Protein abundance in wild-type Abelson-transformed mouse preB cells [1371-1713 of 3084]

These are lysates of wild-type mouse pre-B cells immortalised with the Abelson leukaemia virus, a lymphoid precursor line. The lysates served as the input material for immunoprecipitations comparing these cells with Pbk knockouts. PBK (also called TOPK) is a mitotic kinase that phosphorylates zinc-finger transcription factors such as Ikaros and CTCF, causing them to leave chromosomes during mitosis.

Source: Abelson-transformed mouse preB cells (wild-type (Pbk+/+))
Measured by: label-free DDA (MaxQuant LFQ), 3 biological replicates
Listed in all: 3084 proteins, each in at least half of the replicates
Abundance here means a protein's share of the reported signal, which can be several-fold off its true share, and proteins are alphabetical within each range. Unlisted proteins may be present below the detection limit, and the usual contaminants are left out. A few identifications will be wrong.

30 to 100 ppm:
gene	description
Aaas	Aladin
Aacs	Acetoacetyl-CoA synthetase
Aatf	Protein AATF
Acot2	Acyl-coenzyme A thioesterase 2, mitochondrial
Acot9	Acyl-coenzyme A thioesterase 9, mitochondrial
Acsl4	Long-chain-fatty-acid--CoA ligase 4
Actr1b	Beta-centractin
Adnp	Activity-dependent neuroprotector homeobox protein
Ago2	Protein argonaute-2
Agps	Alkyldihydroxyacetonephosphate synthase, peroxisomal
Ahctf1	Protein ELYS
Ahcyl1/Ahcyl2	S-adenosylhomocysteine hydrolase-like protein 1
Aldh16a1	Aldehyde dehydrogenase family 16 member A1
Ap2m1	AP-2 complex subunit mu
Apmap	Adipocyte plasma membrane-associated protein
Apool	MICOS complex subunit Mic27
Aqr	RNA helicase aquarius
Arfgap2	ADP-ribosylation factor GTPase-activating protein 2
Arid3a	AT-rich interactive domain-containing protein 3A
Arl1	ADP-ribosylation factor-like protein 1
Arl2	ADP-ribosylation factor-like protein 2
Arpp19/Ensa	cAMP-regulated phosphoprotein 19
Atp2a3	Sarcoplasmic/endoplasmic reticulum calcium ATPase 3
Atp5f1e	ATP synthase F(1) complex subunit epsilon, mitochondrial
Atp5me	ATP synthase F(0) complex subunit e, mitochondrial
Atp5mk	ATP synthase F(0) complex subunit k, mitochondrial
Atp6v1h	V-type proton ATPase subunit H
Birc6	Dual E2 ubiquitin-conjugating enzyme/E3 ubiquitin-protein ligase BIRC6
Brd3	Bromodomain-containing protein 3
Brd4	Bromodomain-containing protein 4
Bysl	Bystin
Capg	Macrophage-capping protein
Ccdc12	Coiled-coil domain-containing protein 12
Ccdc47	PAT complex subunit CCDC47
Ccna2	Cyclin-A2
Ccnk	Cyclin-K
Cd47	Leukocyte surface antigen CD47
Cdc16	Cell division cycle protein 16 homolog
Cdc40	Pre-mRNA-processing factor 17
Cdc73	Parafibromin
Cdk9	Cyclin-dependent kinase 9
Cebpz	CCAAT/enhancer-binding protein zeta
Cfdp1	Craniofacial development protein 1
Cggbp1	CGG triplet repeat-binding protein 1
Chchd3	MICOS complex subunit Mic19
Chd1	Chromodomain-helicase-DNA-binding protein 1
Chp1	Calcineurin B homologous protein 1
Chtop	Chromatin target of PRMT1 protein
Cip2a	Protein CIP2A
Clasp1	CLIP-associating protein 1
Clpp	ATP-dependent Clp protease proteolytic subunit, mitochondrial
Clpx	ATP-dependent clpX-like chaperone, mitochondrial
Clta	Clathrin light chain A
Cmtm7	CKLF-like MARVEL transmembrane domain-containing protein 7
Cnbp	CCHC-type zinc finger nucleic acid binding protein
Cnot2	CCR4-NOT transcription complex subunit 2
Cops7a	COP9 signalosome complex subunit 7a
Copz1	Coatomer subunit zeta-1
Cpsf1	Cleavage and polyadenylation specificity factor subunit 1
Csrp1	Cysteine and glycine-rich protein 1
Cstb	Cystatin-B
Cstf1	Cleavage stimulation factor subunit 1
Cstf3	Cleavage stimulation factor subunit 3
Ctsb	Cathepsin B
Cul2	Cullin-2
Cul4b	Cullin-4B
Cwc27	Spliceosome-associated protein CWC27 homolog
Cwf19l1	CWF19-like protein 1
Cyb5r3	NADH-cytochrome b5 reductase 3
Dcun1d1	DCN1-like protein 1
Ddx47	Probable ATP-dependent RNA helicase DDX47
Dera	Deoxyribose-phosphate aldolase
Dhx30	ATP-dependent RNA helicase DHX30
Dlgap5	Disks large-associated protein 5
Dnaja3	DnaJ homolog subfamily A member 3, mitochondrial
Dnpep	Aspartyl aminopeptidase
Dnph1	5-hydroxymethyl-dUMP N-hydrolase
Dr1	Protein Dr1
Dst	Dystonin
Echs1	Enoyl-CoA hydratase, mitochondrial
Edc3	Enhancer of mRNA-decapping protein 3
Efhd2	EF-hand domain-containing protein D2
Ehd4	EH domain-containing protein 4
Eif2b2	Translation initiation factor eIF2B subunit beta
Eif2b4	Translation initiation factor eIF2B subunit delta
Eif4ebp1	Eukaryotic translation initiation factor 4E-binding protein 1
Elf1	ETS-related transcription factor Elf-1
Emc1	ER membrane protein complex subunit 1
Emc3	ER membrane protein complex subunit 3
Emc8	ER membrane protein complex subunit 8
Emg1	Ribosomal RNA small subunit methyltransferase NEP1
Epb41l2	Band 4.1-like protein 2
Eps15l1	Epidermal growth factor receptor substrate 15-like 1
Esf1	ESF1 homolog
Ethe1	Persulfide dioxygenase ETHE1, mitochondrial
Exosc2	Exosome complex component RRP4
Exosc3	Exosome complex component RRP40
Exosc7	Exosome complex exonuclease RRP42
Exosc8	Exosome complex component RRP43
FAM120A	Constitutive coactivator of PPAR-gamma-like protein 1
Fam50a	Protein FAM50A
Fam98a	Protein FAM98A
Far1	Fatty acyl-CoA reductase 1
Fhad1	Forkhead-associated domain-containing protein 1
Fkbp5	Peptidyl-prolyl cis-trans isomerase FKBP5
Fmr1	Fragile X messenger ribonucleoprotein 1
Fth1	Ferritin heavy chain
Ftl1	Ferritin light chain 1
Fto	Alpha-ketoglutarate-dependent dioxygenase FTO
Fxn	Frataxin, mitochondrial
Gabpa	GA-binding protein alpha chain
Gapvd1	GTPase-activating protein and VPS9 domain-containing protein 1
Gatad2a	Transcriptional repressor p66 alpha
Gclm	Glutamate--cysteine ligase regulatory subunit
Gdi1	Rab GDP dissociation inhibitor alpha
Get3	ATPase GET3
Get4	Golgi to ER traffic protein 4 homolog
Gimap4	GTPase IMAP family member 4
Glcci1	Glucocorticoid-induced transcript 1 protein
Gm2a	Ganglioside GM2 activator
Gnai3	Guanine nucleotide-binding protein G(i) subunit alpha-3
Gnas	Guanine nucleotide-binding protein G(s) subunit alpha isoforms XLas
Gnl2	Nucleolar GTP-binding protein 2
Grhpr	Glyoxylate reductase/hydroxypyruvate reductase
Grwd1	Glutamate-rich WD repeat-containing protein 1
Gsn	Gelsolin
Gsto1	Glutathione S-transferase omega-1
Gstt2	Glutathione S-transferase theta-2
Gtf2e1	General transcription factor IIE subunit 1
Gtf2e2	General transcription factor IIE subunit 2
Gtf2f1	General transcription factor IIF subunit 1
Gtf2f2	General transcription factor IIF subunit 2
Gtse1	G2 and S phase-expressed protein 1
Gusb	Beta-glucuronidase
Hccs	Holocytochrome c-type synthase
Hexim1	Protein HEXIM1
Hibch	3-hydroxyisobutyryl-CoA hydrolase, mitochondrial
Hm13	Signal peptide peptidase
Hpf1	Histone PARylation factor 1
Hsd17b10	3-hydroxyacyl-CoA dehydrogenase type-2
Iars2	Isoleucine--tRNA ligase, mitochondrial
Idh1	Isocitrate dehydrogenase [NADP] cytoplasmic
Igbp1	Immunoglobulin-binding protein 1
Ilk	Scaffold protein ILK
Ipo11	Importin-11
Ipo9	Importin-9
Itga4	Integrin alpha-4
Itpr3	Inositol 1,4,5-trisphosphate-gated calcium channel ITPR3
Kif23	Kinesin-like protein KIF23
Klhdc4	Kelch domain-containing protein 4
Lancl2	LanC-like protein 2
Larp4b	La-related protein 4B
Las1l	Ribosomal biogenesis protein LAS1L
Lef1	Lymphoid enhancer-binding factor 1
Lman2	Vesicular integral-membrane protein VIP36
Lrrc40	Leucine-rich repeat-containing protein 40
Lsm12	Protein LSM12
Lsm2	U6 snRNA-associated Sm-like protein LSm2
Lsm3	U6 snRNA-associated Sm-like protein LSm3
Lsm4	U6 snRNA-associated Sm-like protein LSm4
Lss	Lanosterol synthase
Luc7l	Putative RNA-binding protein Luc7-like 1
Lzic	Protein LZIC
M6pr	Cation-dependent mannose-6-phosphate receptor
Manf	Mesencephalic astrocyte-derived neurotrophic factor
Mat2b	Methionine adenosyltransferase 2 subunit beta
Mcts1	Malignant T-cell-amplified sequence 1
Memo1	Protein MEMO1
Mogs	Mannosyl-oligosaccharide glucosidase
Morf4l1	Mortality factor 4-like protein 1
Morf4l2	Mortality factor 4-like protein 2
Mre11	Double-strand break repair protein MRE11
Mrfap1	MORF4 family-associated protein 1
Mrpl12	Large ribosomal subunit protein bL12m
Mrpl37	Large ribosomal subunit protein mL37
Mrpl40	Large ribosomal subunit protein mL40
Mrpl46	Large ribosomal subunit protein mL46
Mrps22	Small ribosomal subunit protein mS22
Mrps26	Small ribosomal subunit protein mS26
Myef2	Myelin expression factor 2
Naxd	ATP-dependent (S)-NAD(P)H-hydrate dehydratase
Ncaph	Condensin complex subunit 2
Nckap1l	Nck-associated protein 1-like
Ndufa13	NADH dehydrogenase [ubiquinone] 1 alpha subcomplex subunit 13
Ndufa8	NADH dehydrogenase [ubiquinone] 1 alpha subcomplex subunit 8
Ndufa9	NADH dehydrogenase [ubiquinone] 1 alpha subcomplex subunit 9, mitochondrial
Ndufb5	NADH dehydrogenase [ubiquinone] 1 beta subcomplex subunit 5, mitochondrial
Ndufs3	NADH dehydrogenase [ubiquinone] iron-sulfur protein 3, mitochondrial
Ndufs4	NADH dehydrogenase [ubiquinone] iron-sulfur protein 4, mitochondrial
Ndufs8	NADH dehydrogenase [ubiquinone] iron-sulfur protein 8, mitochondrial
Nedd8	Ubiquitin-like protein NEDD8
Nelfa	Negative elongation factor A
Ngly1	Peptide-N(4)-(N-acetyl-beta-glucosaminyl)asparagine amidase
Nhp2	H/ACA ribonucleoprotein complex subunit 2
Nit2	Omega-amidase NIT2
Nle1	Notchless protein homolog 1
Nln	Neurolysin, mitochondrial
Nnt	NAD(P) transhydrogenase, mitochondrial
Noc2l	Nucleolar complex protein 2 homolog
Nol8	Nucleolar protein 8
Nomo1	BOS complex subunit NOMO1
Nop53	Ribosome biogenesis protein NOP53
Nsdhl	Sterol-4-alpha-carboxylate 3-dehydrogenase, decarboxylating
Nubp1	Cytosolic Fe-S cluster assembly factor NUBP1
Nucb1	Nucleobindin-1
Nudcd3	NudC domain-containing protein 3
Nup37	Nucleoporin Nup37
Nup43	Nucleoporin Nup43
Ogfr	Opioid growth factor receptor
Opa1	Dynamin-like GTPase OPA1, mitochondrial
P10404	MLV-related proviral Env polyprotein
Paf1	RNA polymerase II-associated factor 1 homolog
Pafah1b3	Platelet-activating factor acetylhydrolase IB subunit alpha1
Pak1ip1	p21-activated protein kinase-interacting protein 1
Papola	Poly(A) polymerase alpha
Parg	Poly(ADP-ribose) glycohydrolase
Pbrm1	Protein polybromo-1
Pes1	Pescadillo homolog
Pfdn4	Prefoldin subunit 4
Pgrmc2	Membrane-associated progesterone receptor component 2
Phf2	Lysine-specific demethylase PHF2
Phpt1	14 kDa phosphohistidine phosphatase
Pin4	Peptidyl-prolyl cis-trans isomerase NIMA-interacting 4
Plrg1	Pleiotropic regulator 1
Plxna1	Plexin-A1
Pmm2	Phosphomannomutase 2
Pmpca	Mitochondrial-processing peptidase subunit alpha
Pno1	RNA-binding protein PNO1
Pola2	DNA polymerase alpha subunit B
Pole	DNA polymerase epsilon catalytic subunit A
Polr1c	DNA-directed RNA polymerases I and III subunit RPAC1
Polr2d	DNA-directed RNA polymerase II subunit RPB4
Polr2e	DNA-directed RNA polymerases I, II, and III subunit RPABC1
Ppie	Peptidyl-prolyl cis-trans isomerase E
Ppil3	Peptidyl-prolyl cis-trans isomerase-like 3
Ppil4	Peptidyl-prolyl cis-trans isomerase-like 4
Ppp1cb	Serine/threonine-protein phosphatase PP1-beta catalytic subunit
Ppp1r12a	Protein phosphatase 1 regulatory subunit 12A
Ppp4c	Serine/threonine-protein phosphatase 4 catalytic subunit
Ppp4r3a	Serine/threonine-protein phosphatase 4 regulatory subunit 3A
Ppwd1	Peptidylprolyl isomerase domain and WD repeat-containing protein 1
Pqbp1	Polyglutamine-binding protein 1
Prim2	DNA primase large subunit
Prkacb	cAMP-dependent protein kinase catalytic subunit beta
Prp4k	Serine/threonine-protein kinase PRP4 homolog
Prpsap2	Phosphoribosyl pyrophosphate synthase-associated protein 2
Psmb10	Proteasome subunit beta type-10
Psmd9	26S proteasome non-ATPase regulatory subunit 9
Pspc1	Paraspeckle component 1
Ptpn2	Tyrosine-protein phosphatase non-receptor type 2
Rab18	Ras-related protein Rab-18
Rac1/Rac3	Ras-related C3 botulinum toxin substrate 1
Rad50	DNA repair protein RAD50
Rbm10	RNA-binding protein 10
Rbm12	RNA-binding protein 12
Rbm27	RNA-binding protein 27
Rbm28	RNA-binding protein 28
Rcn2	Reticulocalbin-2
Rfc1	Replication factor C subunit 1
Rif1	Telomere-associated protein RIF1
Rnf20	E3 ubiquitin-protein ligase BRE1A
Rpap3	RNA polymerase II-associated protein 3
RtcA	RNA 3'-terminal phosphate cyclase
Safb2	Scaffold attachment factor B2
Samm50	Sorting and assembly machinery component 50 homolog
Scfd1	Sec1 family domain-containing protein 1
Scp2	Sterol carrier protein 2
Sdf2l1	Stromal cell-derived factor 2-like protein 1
Sec11a	Signal peptidase complex catalytic subunit SEC11A
Sec23ip	SEC23-interacting protein
Sec24c	SEC24 homolog C, COPII coat complex component
Sec61b	Protein transport protein Sec61 subunit beta
Setd3	Actin-histidine N-methyltransferase
Sf3a2	Splicing factor 3A subunit 2
Sf3b6	Splicing factor 3B subunit 6
Sgta	Small glutamine-rich tetratricopeptide repeat-containing protein alpha
Shcbp1	SHC SH2 domain-binding protein 1
Sipa1	Signal-induced proliferation-associated protein 1
Slc1a5	Neutral amino acid transporter B(0)
Slc29a1	Equilibrative nucleoside transporter 1
Slk	STE20-like serine/threonine-protein kinase
Smap	Small acidic protein
Sms	Spermine synthase
Smtn	Smoothelin
Snrpb2	U2 small nuclear ribonucleoprotein B''
Snrpf	Small nuclear ribonucleoprotein F
Sod2	Superoxide dismutase [Mn], mitochondrial
Sorcs2	VPS10 domain-containing receptor SorCS2
Spag7	Sperm-associated antigen 7
Spc24	Kinetochore protein Spc24
Spcs3	Signal peptidase complex subunit 3
Srp14	Signal recognition particle 14 kDa protein
Srp9	Signal recognition particle 9 kDa protein
Srpra	Signal recognition particle receptor subunit alpha
Srsf10	Serine/arginine-rich splicing factor 10
Stk26	Serine/threonine-protein kinase 26
Tacc3	Transforming acidic coiled-coil-containing protein 3
Tbcb	Tubulin-folding cofactor B
Tbl1x	F-box-like/WD repeat-containing protein TBL1X
Tfam	Transcription factor A, mitochondrial
Thop1	Thimet oligopeptidase
Thumpd3	tRNA (guanine(6)-N(2))-methyltransferase THUMP3
Timeless	Protein timeless homolog
Timm23	Mitochondrial import inner membrane translocase subunit Tim23
Tiprl	TIP41-like protein
Tma16	Translation machinery-associated protein 16
Tmed5	Transmembrane emp24 domain-containing protein 5
Tmx3	Protein disulfide-isomerase TMX3
Tnpo3	Transportin-3
Tor1aip1	Torsin-1A-interacting protein 1
Trir	Telomerase RNA component interacting RNase
Trmt2a	tRNA (uracil-5-)-methyltransferase homolog A
Tsfm	Elongation factor Ts, mitochondrial
Ttc27	Tetratricopeptide repeat protein 27
Tuba1a/Tuba3a	Tubulin alpha-1A chain
Tubb2b/Tubb2a	Tubulin beta-2B chain
Txlna	Alpha-taxilin
Txndc5	Thioredoxin domain-containing protein 5
Txndc9	Thioredoxin domain-containing protein 9
Ube2e3/Ube2e2/Ube2e1	Ubiquitin-conjugating enzyme E2 E3
Ubqln2	Ubiquilin-2
Ubr1	E3 ubiquitin-protein ligase UBR1
Uck2	Uridine-cytidine kinase 2
Ufc1	Ubiquitin-fold modifier-conjugating enzyme 1
Uso1	General vesicular transport factor p115
Usp4	Ubiquitin carboxyl-terminal hydrolase 4
Utp18	U3 small nucleolar RNA-associated protein 18 homolog
Utp3	Something about silencing protein 10
Vcl	Vinculin
Vps26a	Vacuolar protein sorting-associated protein 26A
Vps29	Vacuolar protein sorting-associated protein 29
Vps4b	Vacuolar protein sorting-associated protein 4B
Vta1	Vacuolar protein sorting-associated protein VTA1 homolog
Wdr36	WD repeat domain 36
Wdr5	WD repeat-containing protein 5
Wdr75	WD repeat-containing protein 75
Xab2	Pre-mRNA-splicing factor SYF1
Xpot	Exportin-T
Xrcc5	X-ray repair cross-complementing protein 5
Znf326	DBIRD complex subunit ZNF326
Znf593	Zinc finger protein 593
Zw10	Centromere/kinetochore protein zw10 homolog
Zwint	Outer kinetochore KNL1 complex subunit ZWINT